== Slc9a3r2 (Na(+)/H(+) exchange regulatory cofactor NHE-RF) in Mus musculus ==

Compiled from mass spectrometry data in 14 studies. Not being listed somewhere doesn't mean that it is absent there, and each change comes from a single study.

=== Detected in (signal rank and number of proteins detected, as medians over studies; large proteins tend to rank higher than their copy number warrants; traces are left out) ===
• right atrium | rank 1100 of 5500 (1 study)
• left atrium | rank 1200 of 5500 (1 study)
• kidney (Mus musculus with Mouse kidney parvovirus) | rank 960 of 2100 (1 study)
• thalamus | rank 2300 of 8800 (1 study)
• sciatic nerve | rank 2300 of 6800 (2 studies, 2000 to 2600)
• muscle | rank 1600 of 3500 (1 study)
• AML12 cells | rank 1800 of 4100 (1 study)
• cortical astrocytes | rank 2300 of 6500 (1 study)
• spinal cord | rank 2200 of 3300 (1 study)
• hippocampus | rank 3700 of 7800 (2 studies, 3200 to 4300)
• intestine | rank 2900 of 4500 (1 study)
• Hepa 1-6 cells | rank 3000 of 4500 (1 study)
• NSC-34 cells | rank 4300 of 6300 (1 study)
• paw skin | rank 4500 of 6900 (2 studies, 4300 to 4700)
• N9 microglia | rank 4400 of 6300 (1 study)

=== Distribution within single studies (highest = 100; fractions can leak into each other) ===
• kidney 100, liver 57, brain 52
• sciatic nerve 100, dorsal root ganglion 78, dorsal spinal cord 48, paw skin 25

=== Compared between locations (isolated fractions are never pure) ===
• Mus musculus; dorsal spinal cord vs dorsal root ganglia: 1.6× lower (n=6)
• Mus musculus; kidney vs brain: 1.9× higher (n=2)
• heart tissue of mice; left atrium vs left ventricle: 1.8× lower (n=3)
• heart tissue of mice; right atrium vs right ventricle: 1.6× lower (n=3)